E3 ubiquitin-protein ligase MARCHF6 (Marchf6), Mus musculus

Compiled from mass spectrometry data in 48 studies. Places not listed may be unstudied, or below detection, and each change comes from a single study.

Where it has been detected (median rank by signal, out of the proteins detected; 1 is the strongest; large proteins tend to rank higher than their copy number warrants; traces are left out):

MII oocytes | no. 2400 of 5200 (2 studies, 2100 to 2700)
heart | no. 2600 of 6000 (4 studies, 1500 to 3800)
hepatocytes | no. 2600 of 5500 (2 studies, 1600 to 3600)
round spermatids | no. 2900 of 7000 (1 study)
MIN6 cells | no. 3500 of 8300 (1 study)
spermatogonia | no. 3500 of 7300 (1 study)
colon epithelium (Mus musculus with Citrobacter rodentium) | no. 3400 of 6300 (1 study)
liver | no. 4000 of 6900 (18 studies, middle half 3100 to 4600)
dorsal root ganglion | no. 4800 of 8800 (2 studies, 4700 to 4900)
hippocampal neurons | no. 4600 of 8000 (1 study)
pancreatic islets | no. 4800 of 8500 (2 studies, 4100 to 5500)
cortical neurons | no. 4500 of 6900 (1 study)
Neuro-2a cells | no. 4600 of 7200 (2 studies, 4500 to 4800)
colon epithelial cells | no. 4900 of 7700 (1 study)
ML-1 cells | no. 4800 of 7000 (1 study)
hepatoma cells | no. 5600 of 8600 (1 study)
primary neurons | no. 6000 of 9200 (1 study)
embryonic fibroblasts | no. 6100 of 9000 (1 study)

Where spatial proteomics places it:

endoplasmic reticulum and golgi apparatus | E14TG2a cells

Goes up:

CD3/CD28 activation for 48 h vs non-stimulated, empty vector — primary CD4+ T cells from mice transduced with an empty vector — quantified only in Control 48 h (n=4)
wild-type C. rodentium-attached cells (6 dpi) vs uninfected — EpCAM+ colonic epithelial cells sorted from distal colon of C57BL/6 mice — 2x (n=3)
CRM12 C. rodentium-attached cells (6 dpi) vs uninfected — EpCAM+ colonic epithelial cells sorted from distal colon of C57BL/6 mice — 1.8x (n=3)
zygotene vs leptotene spermatocytes — sorted male germ cells from mouse testis — quantified only in Zygotene (n=3)

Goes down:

4 weeks vs 1 week of age — brain of C57BL/6J mice — 2.4x (n=9)
cycloheximide vs none, during 4.5 h anti-CD3 restimulation, wild type — in vitro activated cytotoxic T lymphocytes from mouse, maintained in IL-2 — 2.4x (n=4)
cycloheximide vs none, during 4.5 h anti-CD3 restimulation, Usp30 knockout — in vitro activated cytotoxic T lymphocytes from mouse, maintained in IL-2 — 2.1x (n=4)
late 1-cell embryo vs MII oocyte — mouse oocytes and preimplantation embryos — quantified only in MII oocyte (n=3)
CCl4 vs olive oil control — liver of male C57BL/6 mice — 1.4x (n=3)
hepatocyte Tsc1 knockout with RagA GTP vs wild type — livers of adult female mice after 24 h fasting — 1.7x (n=4)
high-fat diet vs normal chow diet — liver of mice — 1.6x (n=8)
bleomycin-induced fibrosis at day 28 vs healthy day 0 — lung tissue of mice — 1.9x (n=4)

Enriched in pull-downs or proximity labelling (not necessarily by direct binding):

APEX2-CDK3 proximity labeling vs control AAV — biotin-phenol proximity-labeled streptavidin pull-downs from AAV-infected primary mouse cortical neurons — quantified only in APEX2-CDK3 (n=3)

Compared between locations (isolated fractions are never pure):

nucleus vs cytosol — mouse neural stem cells — 1.8x higher (n=4)

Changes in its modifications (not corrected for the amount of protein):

T901 phosphorylation (Q6ZQ89): pilocarpine-induced status epilepticus vs mock treatment, both 4 h after, diazepam given to both — hippocampus of adult male C57BL/6N mice — 1.4x higher (n=4)